## Dorsal root ganglion proteome of adult female mice 14 days after spared nerve injury versus sham surgery

In spared nerve injury, two branches of the sciatic nerve (tibial and common peroneal) are ligated and transected while the sural branch is preserved, a widely used model of chronic neuropathic pain. Whole L3–L5 dorsal root ganglia from 12-week-old females were compared between injured and sham-operated animals two weeks after surgery.

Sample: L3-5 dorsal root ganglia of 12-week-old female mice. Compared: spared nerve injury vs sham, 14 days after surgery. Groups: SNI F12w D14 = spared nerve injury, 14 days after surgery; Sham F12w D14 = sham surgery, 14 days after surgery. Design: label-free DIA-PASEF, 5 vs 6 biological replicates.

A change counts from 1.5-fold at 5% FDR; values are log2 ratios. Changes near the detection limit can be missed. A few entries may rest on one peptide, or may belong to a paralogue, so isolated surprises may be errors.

Of 9628 proteins compared, 24 were higher and 1 lower in “SNI F12w D14” than in “Sham F12w D14”.

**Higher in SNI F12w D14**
Arg2 (Arginase-2, mitochondrial): +1.2; Clca3a1 (Calcium-activated chloride channel regulator 3A-1): +1.2; Cryba2 (Beta-crystallin A2): +1.1; Jun (Transcription factor Jun): +1.0; Pde1a (Dual specificity calcium/calmodulin-dependent 3',5'-cyclic nucleotide phosphodiesterase 1A): +1.0; Sez6l (Seizure 6-like protein): +1.0; Gap43 (Neuromodulin): +1.0; Ccr1 (C-C chemokine receptor type 1): +0.9; Aif1 (Allograft inflammatory factor 1): +0.8; Tnc (Tenascin): +0.8; Cmtm3 (CKLF-like MARVEL transmembrane domain-containing protein 3): +0.8; Rasgrf2 (Ras-specific guanine nucleotide-releasing factor 2): +0.8; Skap2 (Src kinase-associated phosphoprotein 2): +0.7; Fyb1 (FYN-binding protein 1): +0.7; Lgals3 (Galectin-3): +0.7; Ncf4 (Neutrophil cytosol factor 4): +0.7; Flrt3 (Leucine-rich repeat transmembrane protein FLRT3): +0.7; Cyp1b1 (Cytochrome P450 1B1): +0.7; Gbp4/Gbp6/Gbp7 (Guanylate-binding protein 4): +0.6; Tnik (Traf2 and NCK-interacting protein kinase): +0.6; Abca1 (Phospholipid-transporting ATPase ABCA1): +0.6; Serpinb1a (Leukocyte elastase inhibitor A): +0.6.
Dock2 (Dedicator of cytokinesis protein 2): +0.6; Gfra1 (GDNF family receptor alpha-1): +0.6.

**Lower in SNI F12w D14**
Macrod2 (ADP-ribose glycohydrolase MACROD2): -0.6.

The increases combine neuronal injury-response proteins such as Jun, Gap43, Sez6l, Gfra1 and Flrt3 with immune-cell proteins including Aif1, Ccr1, Dock2, Ncf4 and guanylate-binding proteins. Together these point to regenerative reprogramming of axotomized neurons alongside macrophage infiltration of the ganglion.